# Xanthoxylin

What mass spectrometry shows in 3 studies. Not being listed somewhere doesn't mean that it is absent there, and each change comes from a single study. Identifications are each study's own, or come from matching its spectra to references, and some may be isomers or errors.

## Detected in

* leaf (Citrus sinensis) — 1 study
* plant extract (Euphorbiaceae) — 1 study
* pickled zucchini (food fermentation metagenome) — 1 study